Title: RASA2 – Ras GTPase-activating protein 2, Homo sapiens

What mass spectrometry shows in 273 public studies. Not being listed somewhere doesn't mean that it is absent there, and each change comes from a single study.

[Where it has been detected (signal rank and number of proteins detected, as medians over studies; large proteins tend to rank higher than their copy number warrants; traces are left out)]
• NCI-H929 cells; no. 690 of 8500 (1 study)
• low-grade serous ovarian cancer cells; no. 890 of 3400 (1 study)
• JJN-3 cells; no. 1500 of 8400 (1 study)
• naive T cells; no. 1300 of 5400 (1 study)
• OVCAR-8 cells; no. 1400 of 6000 (1 study)
• prefrontal cortex; no. 1800 of 8500 (1 study)
• THP-1 macrophages (Homo sapiens with Vaccinia virus); no. 1600 of 7200 (1 study)
• memory T cells; no. 1500 of 5500 (1 study)
• OCI-Ly1 cells; no. 1900 of 7900 (1 study)
• mammary epithelial and breast cancer cell lines; no. 1500 of 4300 (1 study)
• white matter; no. 1900 of 6900 (1 study)
• NALM-6 cells; no. 2100 of 8100 (1 study)
• HFFF2 cells (Homo sapiens with Human betaherpesvirus 5); no. 2000 of 6800 (1 study)
• THP-1 macrophages; no. 2000 of 5900 (2 studies, 1600 to 2300)
• HFFF2 cells; no. 2100 of 6700 (1 study)
• CD3+ T cells; no. 1500 of 3100 (1 study)
• midbrain organoids; no. 2100 of 6300 (1 study)
• fibroblasts (Homo sapiens with human cytomegalovirus); no. 2200 of 6600 (1 study)
• CD4+CCR6+ T cells; no. 1900 of 5000 (1 study)
• TEX cells; no. 2200 of 6800 (1 study)
• conventional CD4+ T cells; no. 1500 of 3000 (1 study)
• KBM-7 cells; no. 2400 of 7500 (1 study)
• HFFF-TERT fibroblasts (Homo sapiens with human cytomegalovirus); no. 2400 of 7300 (1 study)
• bone marrow plasma cells; no. 2000 of 4900 (2 studies, 1400 to 2500)
• peripheral blood mononuclear cells; no. 2200 of 6100 (4 studies, 1500 to 3400)
• HFFF-TERT fibroblasts (Homo sapiens with Human betaherpesvirus 5); no. 2400 of 7000 (2 studies, 2300 to 2400)
• regulatory T cells; no. 1600 of 3100 (1 study)
• fibroblasts (Homo sapiens with Human betaherpesvirus 5); no. 2400 of 6900 (1 study)
• neutrophils; no. 1700 of 3200 (3 studies, 1600 to 2200)
• MOLT-4 cells; no. 2300 of 6100 (1 study)
• blood neutrophils; no. 1900 of 4100 (5 studies, 1600 to 2800)
• lymphoma cell lines; no. 2900 of 9100 (1 study)
• MM.1S cells; no. 2500 of 6100 (6 studies, 860 to 2900)
• HFFF-TERT fibroblasts (Homo sapiens with Vaccinia virus); no. 2600 of 6900 (2 studies, 1900 to 3400)
• HFFF-TERT fibroblasts; no. 2600 of 6900 (2 studies, 2000 to 3300)
• SUM159PT cells; no. 2500 of 6200 (2 studies, 1600 to 3400)
• iPSC-derived microglia; no. 2600 of 6700 (2 studies, 1600 to 3600)
• fibroblasts (Homo sapiens with Murine respirovirus); no. 2800 of 7300 (1 study)
• mature monocyte-derived dendritic cells (Homo sapiens with human herpesvirus 1); no. 2000 of 3800 (1 study)
• fibroblasts; no. 2800 of 7300 (3 studies, 1200 to 4800)
• embryonic stem cells; no. 3200 of 9000 (3 studies, 2400 to 4000)
• T-ALL cells; no. 2900 of 7500 (1 study)
• T cells; no. 2300 of 4800 (4 studies, 2100 to 2800)
• ARPE-19 cells; no. 3100 of 8300 (1 study)
• KMS-34 cells; no. 2400 of 4700 (1 study)
• KM12L4a cells; no. 2600 of 5600 (1 study)
• sputum; no. 1800 of 2600 (1 study)
• lung; no. 3500 of 9800 (2 studies, 1900 to 5200)
• kidney tubular epithelial cells; no. 3400 of 9200 (1 study)
• RKO cells; no. 2800 of 5900 (5 studies, 1100 to 4300)
• Calu-3 cells (Homo sapiens with Severe acute respiratory syndrome coronavirus 2); no. 3100 of 7500 (2 studies, 2200 to 4000)
• AMO-1 cells; no. 2700 of 5300 (1 study)
• foreskin fibroblasts; no. 3200 of 7200 (1 study)
• iPSC-derived macrophages; no. 3200 of 7200 (2 studies, 2800 to 3600)
• MEL202 R625G-DEG cells; no. 3400 of 7900 (1 study)
• mesenchymal stem cells; no. 3200 of 6900 (2 studies, 2200 to 4100)
• CD8+ CAR-T cells; no. 3000 of 6400 (1 study)
• hTERT RPE-1 cells; no. 3400 of 7800 (2 studies, 2200 to 4600)
• blood; no. 2200 of 3400 (1 study)
• cervical squamous cell carcinoma cells; no. 3100 of 6300 (1 study)
• SK-MEL-28 cells; no. 4000 of 11000 (1 study)
• hippocampal graft (Homo sapiens with Mus musculus); no. 3400 of 7600 (1 study)
• mesangial cells; no. 3300 of 6800 (1 study)
• U937 cells; no. 3200 of 6400 (3 studies, 1900 to 4400)
• TIG-3 cells; no. 3300 of 6700 (1 study)
• K562 cells; no. 3400 of 7300 (5 studies, 1800 to 4300)
• tonsil; no. 2900 of 5000 (1 study)
• 1BR3-hTERT cells; no. 3500 of 7400 (1 study)
• Jurkat cells; no. 3400 of 6800 (11 studies, middle half 3100 to 4200)
• MD55A3 cells; no. 3600 of 7700 (1 study)
• HPAC cells; no. 3200 of 6100 (1 study)
• coronary artery smooth muscle cells; no. 2600 of 4000 (1 study)
• RPE1 cells; no. 3000 of 5100 (2 studies, 2800 to 3200)
• MelJuSo cells; no. 3400 of 6700 (1 study)
• cerebral cortex; no. 3300 of 6200 (2 studies, 2800 to 3800)
• embryoid bodies; no. 3600 of 7200 (1 study)
• OCI-AML2 cells; no. 3100 of 5200 (2 studies, 2700 to 3500)
• SH-SY5Y cells; no. 4100 of 9400 (5 studies, 2800 to 5400)
• HT-1080 cells; no. 4000 of 8500 (2 studies, 2300 to 5700)
• LM2 cells; no. 3700 of 7400 (1 study)
• lung tumor; no. 3000 of 4700 (1 study)
• skin; no. 3200 of 5400 (1 study)
• skin fibroblasts; no. 3800 of 7300 (2 studies, 3300 to 4200)
• BJ-5ta cells; no. 3500 of 6400 (1 study)
• cultured cancer cells; no. 4000 of 8300 (1 study)
• jejunal mucosa; no. 3600 of 6400 (1 study)
• K029A cells; no. 3500 of 6300 (1 study)
• ovarian clear cell carcinoma cells; no. 3500 of 6100 (1 study)
• blood platelets; no. 2900 of 4100 (1 study)
• HEK293T cells; no. 3900 of 7600 (7 studies, 1700 to 6000)
• RPMI-8226 cells; no. 3500 of 6200 (2 studies, 3100 to 4000)
• renal proximal tubular epithelial cells; no. 3900 of 7500 (1 study)
• pancreatic tumor; no. 4100 of 8200 (2 studies, 4000 to 4200)
• SW480 cells; no. 4200 of 8500 (3 studies, 4100 to 4600)
• RC-K8 cells; no. 4000 of 7800 (1 study)
• HaCaT cells (Homo sapiens with Human alphaherpesvirus 1); no. 3500 of 5800 (1 study)
• urothelial cells (Homo sapiens with BK polyomavirus); no. 4000 of 7500 (1 study)
• renal proximal tubular epithelial cells (Homo sapiens with BK polyomavirus); no. 4000 of 7500 (1 study)
• urothelial cells; no. 4000 of 7500 (1 study)
• ES-2 cells; no. 3200 of 4800 (1 study)
• MCF7 and T47D cells; no. 4000 of 7400 (1 study)
• SaOS-2 cells; no. 3900 of 7000 (1 study)
• induced neurons; no. 4100 of 7600 (3 studies, 3200 to 6100)
• MM6 cells; no. 3700 of 5900 (1 study)
• temporal cortex; no. 3500 of 5300 (1 study)
• CD4+ CAR-T cells; no. 3400 of 5100 (1 study)
• kidney; no. 3900 of 6400 (1 study)
• DU145 cells; no. 3800 of 6000 (1 study)
• CD4+ T cells; no. 4300 of 7700 (2 studies, 3300 to 5200)
• PL-21 cells; no. 3700 of 5700 (1 study)
• HCT116 cells; no. 4300 of 7800 (5 studies, 3200 to 5700)
• Panc 10.05 cells; no. 3600 of 5500 (1 study)
• aortic smooth muscle cells; no. 3600 of 5300 (1 study)
• SEM cells; no. 4400 of 8100 (1 study)
• KCNR cells; no. 4600 of 8700 (1 study)
• MDA-MB-468 cells; no. 4600 of 8800 (2 studies, 4100 to 5100)
• WM239A cells; no. 4200 of 7100 (1 study)
• SW1990 cells; no. 4100 of 7000 (1 study)
• placenta barrier model; no. 4100 of 7000 (1 study)
• KG-1a cells; no. 3800 of 6000 (1 study)
• MDA-MB-231 cells; no. 4300 of 7300 (8 studies, middle half 3600 to 4600)
• LS1034 cells; no. 4400 of 7900 (1 study)
• blastocyst; no. 3800 of 5800 (1 study)
• cancer-associated fibroblasts; no. 4100 of 6700 (2 studies, 3700 to 4600)
• OCI-AML3 cells; no. 3900 of 6000 (1 study)
• D283 Med cells; no. 4900 of 9600 (1 study)
• AML cells; no. 4000 of 6200 (2 studies, 3400 to 4500)
• SKM-1 cells; no. 3900 of 6000 (1 study)
• iPSC-derived cardiomyocytes; no. 4700 of 8600 (2 studies, 2800 to 6600)
• CD34+ hematopoietic stem/progenitor cells; no. 4200 of 7000 (1 study)
• dermal fibroblasts; no. 3900 of 5900 (5 studies, 3100 to 4100)
• 1321N1 cells; no. 5300 of 11000 (1 study)
• BT-549 cells; no. 4300 of 7000 (1 study)
• cultured breast cell line; no. 4300 of 6900 (1 study)
• monocyte-derived macrophages; no. 3900 of 5700 (1 study)
• THP-1 cells; no. 4100 of 6100 (1 study)
• LS180 cells; no. 5400 of 11000 (1 study)
• A375 cells; no. 4800 of 8500 (2 studies, 4100 to 5500)
• germinal vesicle oocytes; no. 4000 of 6000 (1 study)
• MIA PaCa-2 cells; no. 4300 of 7000 (3 studies, 3300 to 5600)
• microglia; no. 4400 of 7200 (1 study)
• lentoid bodies; no. 4900 of 8700 (1 study)
• cancer cell lines; no. 4300 of 6900 (2 studies, 4000 to 4700)
• Ramos cells; no. 4300 of 6700 (2 studies, 4200 to 4400)
• MAST109 cells; no. 4900 of 8700 (1 study)
• induced pluripotent stem cells; no. 4700 of 7900 (6 studies, 3900 to 5100)
• HL-60 cells; no. 4000 of 5900 (1 study)
• jejunal enterocytes; no. 4100 of 6200 (1 study)
• hESC-derived organoids; no. 4500 of 7200 (1 study)
• SNU-423 cells; no. 4300 of 6600 (1 study)
• NB4 cells; no. 4100 of 6000 (1 study)
• U1 cells (Homo sapiens with Human immunodeficiency virus 1); no. 4300 of 6400 (1 study)
• Mast97 cells; no. 5000 of 8700 (1 study)
• Mono-Mac-6 cells; no. 4100 of 6000 (1 study)
• NCI-H1568 cells; no. 4500 of 7200 (1 study)
• synovial fibroblasts; no. 4100 of 6000 (1 study)
• BT-20 cells; no. 4800 of 8100 (1 study)
• sperm; no. 4400 of 6800 (2 studies, 3100 to 5800)
• iPSC-derived neurons; no. 4700 of 7500 (4 studies, 4300 to 5100)
• leukemic stem/progenitor cells; no. 4800 of 7800 (1 study)
• organotypic epidermis; no. 4400 of 6700 (1 study)
• synovial membrane; no. 4500 of 7000 (1 study)
• iPSC-derived neuronal cells; no. 4800 of 7600 (1 study)
• valve interstitial cells; no. 4800 of 7600 (1 study)
• OPM-2 cells; no. 5000 of 8100 (1 study)
• osteoblasts; no. 4700 of 7100 (1 study)
• Huh7 cells; no. 5300 of 9000 (2 studies, 5000 to 5500)
• colorectal tumor; no. 5600 of 10000 (1 study)
• HEK293 cells; no. 5000 of 8000 (6 studies, 3500 to 6000)
• mobilized peripheral blood CD34+ cells; no. 5100 of 8300 (1 study)
• A549 cells (Homo sapiens with Influenza A virus); no. 5300 of 8800 (2 studies, 5200 to 5300)
• 22Rv1 cells; no. 4900 of 7300 (1 study)
• bone marrow mesenchymal stem cells; no. 4800 of 7100 (1 study)
• HaCaT cells; no. 5000 of 7700 (2 studies, 3500 to 6500)
• COR-L24 cells; no. 5300 of 8500 (1 study)
• SU.86.86 cells; no. 5100 of 7900 (1 study)
• KYSE-270 cells; no. 5200 of 8300 (1 study)
• DAOY cells; no. 4800 of 7000 (1 study)
• LP-1 cells; no. 5200 of 8100 (1 study)
• giant cell tumor of bone cells; no. 4800 of 7000 (1 study)
• U2OS cells; no. 5400 of 8700 (3 studies, 5300 to 5800)
• melanoma; no. 5000 of 7300 (1 study)
• A549 cells; no. 5400 of 8400 (4 studies, 3100 to 6300)
• PC-3 cells; no. 5700 of 9000 (1 study)
• A431 cells; no. 5300 of 7900 (1 study)
• HT-29 cells; no. 5400 of 8300 (2 studies, 4200 to 6700)
• NCI-H660 cells; no. 5900 of 9500 (1 study)
• Merkel cell carcinoma xenograft tumor (Homo sapiens with Mus musculus); no. 6300 of 11000 (1 study)
• trophectoderm-like cells; no. 5700 of 8600 (1 study)
• SK-MEL-2 cells; no. 5500 of 8000 (1 study)
• ovarian tumor; no. 5900 of 8900 (1 study)
• TT cells; no. 5600 of 8100 (1 study)
• PANC-1 cells; no. 5800 of 8600 (1 study)
• HMC3 cells; no. 5700 of 8200 (1 study)
• head and neck squamous cell carcinoma tumor; no. 6300 of 9200 (1 study)

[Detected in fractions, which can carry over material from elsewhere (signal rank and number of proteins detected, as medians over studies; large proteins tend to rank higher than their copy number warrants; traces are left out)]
• plasma cells, cell surface; no. 180 of 3500 (1 study)
• Jurkat cells, extracellular vesicles; no. 340 of 4100 (2 studies, 89 to 580)
• angular gyrus, sarkosyl-insoluble fraction; no. 1000 of 7500 (1 study)
• fibroblasts, organelles; no. 1000 of 6700 (1 study)
• fibroblasts, organelles (Homo sapiens with Murine respirovirus); no. 1000 of 6700 (1 study)
• AMO-1 cells, cell surface; no. 940 of 3300 (1 study)
• LAPC-4 cells, extracellular vesicles; no. 1300 of 5600 (1 study)
• fibroblasts, cytosol (Homo sapiens with Murine respirovirus); no. 1700 of 5900 (1 study)
• fibroblasts, cytosol; no. 1700 of 6100 (1 study)

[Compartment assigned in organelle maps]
• cytosol, including cytoskeleton; HCC827 cells, NCI-H322 cells
• plasma membrane (UniProt gives cytoplasm and perinuclear region); HEK293 cells

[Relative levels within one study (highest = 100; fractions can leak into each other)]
• thyroid cancer cells 100, haematopoietic and lymphoid cancer cell lines 33, ovary cancer cell lines 32, skin cancer cell lines 32, down to autonomic ganglia cancer cell lines 13
• SUM185PE cells 100, HCC1599 cells 68, HCC2157 cells 65, MDA-MB-231 cells 64, down to HCC1937 cells 42
• RKO cells 100, induced pluripotent stem cells 57, HT-29 cells 33
• foreskin fibroblasts 100, embryoid bodies 66, embryonic stem cells 54
• TALL-104 cells 100, DND-41 cells 55, CCRF-HSB-2 cells 50, P12-ICHIKAWA cells 49, down to Kasumi-10 cells 11
• RPE1 cells 100, U2OS cells 51, HEK293T cells 46, HCT116 cells 43
• HPAC cells 100, MIA PaCa-2 cells 86, Panc 10.05 cells 65, SW1990 cells 55, down to AsPC-1 cells 10
• Jurkat cells 100, RKO cells 34, K562 cells 23, HEK293 cells 16, down to MCF7 cells 3
• NOMO-1 cells 100, K562 cells 24, MOLM-16 cells 20
• fractions of MDA-MB-231 cells: motile vesicles 100, small extracellular vesicles 63, blebbisomes 47, large extracellular vesicles 39

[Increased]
• CR-1-31-B (10 nM, 36 h) vs DMSO, in human A375 melanoma cells: 1.7x (n=4)
• HSV-1 infection 72 h vs 0 h, in human gingival fibroblasts cultured in vitro: 1.6x (n=3)
• MG132 (from 2 h after infection) vs no MG132, in vaccinia virus infection at 12 h, in human HFFF-TERT fibroblasts: 2x (n=3)
• ionizing radiation-induced senescence vs proliferating cells, in human hTERT RPE-1 retinal pigment epithelial cells: 1.6x (n=4)
• induced hepatocytes vs iPSCs, both control, in induced hepatocytes differentiated from human iPSCs in culture vs human induced pluripotent stem cells: 2x (n=5)
• day 7 of differentiation vs day 0 iPSCs, in human Ff-I01 iPSCs differentiated into hepatocyte-like cells in 2D culture: 1.6x (n=3)
• day 9 of differentiation vs day 0 iPSCs, in human Ff-I01 iPSCs differentiated into hepatocyte-like cells in 2D culture: 1.4x (n=3)
• day 13 of differentiation vs day 0 iPSCs, in human Ff-I01 iPSCs differentiated into hepatocyte-like cells in 2D culture: 1.6x (n=3)
• basal-out suspension culture vs Matrigel culture, both in differentiation medium for 6 days, in human jejunal enteroids derived from adult stem cells: 5.2x (n=4)
• apical-out suspension culture vs Matrigel culture, both in differentiation medium for 6 days, in human jejunal enteroids derived from adult stem cells: 5.7x (n=4)
• TGF-β1 (10 days) vs untreated, in human MCF10A cells: 1.5x (n=2)
• 12 h after enzymatic dissociation vs undissociated monolayer, in human induced pluripotent stem cell-derived retinal pigment epithelium monolayers: 1.4x (n=3)
• differentiated vs undifferentiated, wild type, in human SH-SY5Y neuroblastoma cells: 2.2x (n=3)
• CPSF6 knockdown vs non-silencing control, both at 37 °C, in human U-2 OS osteosarcoma cells: 2.2x (n=4)
• CPSF6 knockdown vs non-silencing control, both at 32 °C, in human U-2 OS osteosarcoma cells: 2.1x (n=4)
• aging vs control, in human WI-38 fibroblast cells: 2.1x

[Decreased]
• osteogenic induction for 14 days vs growth medium (day 0), mock control cells, in human ASC/TERT1 adipose-derived mesenchymal stem cells carrying an empty vector: 1.8x (n=3)
• osteogenic induction for 14 days vs growth medium (day 0), control shRNA cells, in human ASC/TERT1 adipose-derived mesenchymal stem cells carrying a control shRNA vector: 2.3x (n=3)
• EBV infection (2 days) vs uninfected, in primary B cells isolated from human peripheral blood and cultured: 1.3x (n=3)
• EBV infection (4 days) vs uninfected, in primary B cells isolated from human peripheral blood and cultured: 1.7x (n=3)
• EBV infection (7 days) vs uninfected, in primary B cells isolated from human peripheral blood and cultured: 1.9x (n=3)
• EBV infection (14 days) vs uninfected, in primary B cells isolated from human peripheral blood and cultured: 2.2x (n=3)
• EBV infection (28 days) vs uninfected, in primary B cells isolated from human peripheral blood and cultured: 2.6x (n=3)
• rosiglitazone vs solvent control, in adipocytes differentiated in culture from stromal vascular fraction cells of human subcutaneous adipose tissue: 1.7x (n=7)
• HBO1 overexpression vs empty vector, in human HEK293T cells: quantified only in vector control (n=3)
• vaccinia virus 8 h vs 18 h mock, in human HFFF-TERT fibroblasts: 1.6x (n=3)
• vaccinia virus 12 h vs 18 h mock, in human HFFF-TERT fibroblasts: 2x (n=3)
• vaccinia virus 18 h vs 18 h mock, in human HFFF-TERT fibroblasts: 2.3x (n=3)
• vaccinia virus vs mock, both with AraC for 6 h, in human HFFF-TERT fibroblasts: 1.3x (n=3)
• vaccinia virus infection (18 h) vs mock, in human HFFF-TERT fibroblasts, cell-surface glycoprotein enrichment: 2.1x (n=2)
• 10 µM DUBTAC A1 (48 h) vs DMSO, in human Huh7 cells: 1.5x (n=3)
• DMAG-17 (3 days) vs untreated, in proliferative early-passage human IMR90 lung fibroblasts: 1.6x (n=3)
• day 1 vs day 0 of neuronal differentiation, in H9 human embryonic stem cells differentiating into induced neurons by NGN2 induction: 1.3x (n=2)
• day 2 vs day 0 of neuronal differentiation, in H9 human embryonic stem cells differentiating into induced neurons by NGN2 induction: 1.3x (n=2)
• day 4 vs day 0 of neuronal differentiation, in H9 human embryonic stem cells differentiating into induced neurons by NGN2 induction: 1.3x (n=2)
• day 6 vs day 0 of neuronal differentiation, in H9 human embryonic stem cells differentiating into induced neurons by NGN2 induction: 1.3x (n=2); this study has 3 more such comparisons
• iPSC 201B7 vs parental dermal fibroblasts, in human induced pluripotent stem cells 201B7 vs human dermal fibroblasts HDF1388 in culture: 1.5x (n=3)
• JC polyomavirus infection (day 28) vs mock infection, in small extracellular vesicles from the supernatant of human iPSC-derived astrocytes: 1.8x (n=4)
• day 60 vs day 5 of maturation, wild type, in human iPSC-derived cardiomyocytes: quantified only in WT day 5 (n=3)
• day 60 vs day 5 of maturation, cTnC D65A mutant, in human iPSC-derived cardiomyocytes: 4.6x (n=3)
• iPSC-derived endothelial cells (day 21) vs undifferentiated iPSCs, in human iPSC-derived endothelial cells vs human induced pluripotent stem cells: 2.7x (n=3)
• day 7 of neuronal differentiation vs undifferentiated iPSCs, in human KOLF2.1J iPSCs differentiated into neurons in culture: 2.4x (n=5)
• day 10 of neuronal differentiation vs undifferentiated iPSCs, in human KOLF2.1J iPSCs differentiated into neurons in culture: 2.6x (n=5)
• day 14 of neuronal differentiation vs undifferentiated iPSCs, in human KOLF2.1J iPSCs differentiated into neurons in culture: 4.3x (n=5)
• day 28 of neuronal differentiation vs undifferentiated iPSCs, in human KOLF2.1J iPSCs differentiated into neurons in culture: 1.7x (n=5)
• chronic BRAF-inhibitor resistant vs parental, both DMSO-treated, in human K029A melanoma cells: 1.4x (n=3)
• differentiation day 3 (72 h) vs proliferating myoblasts (day -1), in immortalized human KM155C25 skeletal muscle satellite cells: 1.4x (n=3)
• differentiation day 4 (96 h) vs proliferating myoblasts (day -1), in immortalized human KM155C25 skeletal muscle satellite cells: 1.6x (n=3)
• tamoxifen-resistant (TAMR) vs parental, both serum-starved and unstimulated, in human MCF7 breast cancer cells: 1.8x (n=3)
• vvDD-IL15 vaccinia virus infection vs mock, in human PANC-1 pancreatic carcinoma cells: 1.5x (n=4)
• vvDD-IL2 vaccinia virus infection vs mock, in human PANC-1 pancreatic carcinoma cells: 1.6x (n=4)
• fixed for 20 min (1) vs fresh, in single human RKO cells: 1.6x (n=17)

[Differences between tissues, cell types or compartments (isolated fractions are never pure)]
• nucleus vs cytosol, resting cells, in Homo sapiens CD4+ T cells: 3.4x lower (n=3)
• membrane/organelle fraction vs cytosol, resting cells, in Homo sapiens CD4+ T cells: 2.8x lower (n=3)
• cultured fibroblasts vs cultured keratinocytes, in Homo sapiens: 3.5x lower (n=5)
• fibroblasts vs iPSCs, in Homo sapiens: 1.5x higher (n=3)
• foreskin fibroblasts vs HS980 embryonic stem cells, in Homo sapiens: 1.8x higher (n=3)
• nuclear vs cytoplasmic fraction, mock-infected, in Homo sapiens foreskin fibroblasts: 4.3x lower (n=3)
• HT-29 cells vs iPSCs, in Homo sapiens: 1.7x lower (n=3)
• 30,000 g pellet vs 10,000 g pellet, in extracellular vesicles from conditioned medium of human Jurkat cells: 1.6x higher (n=3)
• 100,000 g pellet vs 10,000 g pellet, in extracellular vesicles from conditioned medium of human Jurkat cells: 1.9x higher (n=3)
• MoVes vs small EVs, in extracellular vesicles from human MDA-MB-231 breast cancer cells: 1.6x higher (n=3)
• RKO cells vs iPSCs, in Homo sapiens: 1.7x higher (n=3)
• extracellular vesicles vs whole cell lysate, in Homo sapiens trophectoderm stem cells: quantified only in EVs (n=6)

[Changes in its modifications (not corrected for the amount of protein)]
• S217 phosphorylation (Q15283): 10% serum (10 min) vs untreated, in human cardiac myocytes (HCM) in culture: 2.9x higher (n=4)
• S217 phosphorylation (Q15283): 10% serum (10 min) vs untreated, in human DLD-1 cells: 35x higher (n=4)
• S217 phosphorylation (Q15283): 10% serum (10 min) vs untreated, in human HepG2 cells: 13x lower (n=4)
• S217 phosphorylation (Q15283): 10% serum (10 min) vs untreated, in human ML-1 cells: 8.8x higher (n=4)
• S234 phosphorylation (A0A0A0MSJ9): 1 day vs 0 min of differentiation, in human pluripotent stem cells differentiating into cerebral organoids: 1.3x higher (n=4)
• S234 phosphorylation (A0A0A0MSJ9): 8 days vs 0 min of differentiation, in human pluripotent stem cells differentiating into cerebral organoids: 1.3x higher (n=4)
• S598 phosphorylation (A0A0A0MSJ9): 8 days vs 0 min of differentiation, in human pluripotent stem cells differentiating into cerebral organoids: 1.6x higher (n=4)